## C27F2.4 – Methyltransferase BUD23 in Caenorhabditis elegans

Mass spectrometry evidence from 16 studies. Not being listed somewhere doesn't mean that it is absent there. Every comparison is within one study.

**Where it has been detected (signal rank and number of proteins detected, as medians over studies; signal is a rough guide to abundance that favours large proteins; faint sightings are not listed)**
- gonad: rank 1300 of 2500 (1 study)
- whole organism: rank 2400 of 4800 (4 studies, 2100 to 2700)
- whole animal: rank 2500 of 5000 (3 studies, 2400 to 3100)
- whole body: rank 2800 of 5100 (4 studies, 1900 to 2900)
- young adult: rank 3700 of 5400 (1 study)

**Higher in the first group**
- ncl-1 RNAi vs control RNAi at adult day 6 [whole adult Caenorhabditis elegans worms fed E. coli HT115]: 1.7x (n=5)

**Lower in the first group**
- UV-B (60 mJ/cm2, 6 h) vs mock treatment [whole L1 larvae of Caenorhabditis elegans (wild type N2)]: 1.7x (n=5)
- day 6 vs day 0, wild type [insoluble protein aggregates from Caenorhabditis elegans]: quantified only in wt D0 (n=3)
- added Sip1 vs no added chaperone [insoluble fraction of lysate from non-synchronized hsp-17 deletion Caenorhabditis elegans heated at 37 °C]: 1.8x (n=4)
- day 5 vs day 1 of adulthood, wild type [whole adult C. elegans worms]: 2.3x (n=4)
- daf-2(e1370) vs wild type, both at day 15 of adulthood [whole adult C. elegans worms]: 3x (n=4)
- tif-1A RNAi vs control RNAi at adult day 12 [whole adult Caenorhabditis elegans worms fed E. coli HT115]: 1.6x (n=5)
- adult day 12 vs adult day 2, both control RNAi [whole adult Caenorhabditis elegans worms fed E. coli HT115]: 1.6x (n=5)
- cisplatin (300 ug/ml, 6 h) vs untreated [1-day-old adult Caenorhabditis elegans wild-type worms]: 1.8x (n=4)

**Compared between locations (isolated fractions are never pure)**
- gonad vs intestine, tissue pooled from five worms [Caenorhabditis elegans]: 7.7x higher (n=4)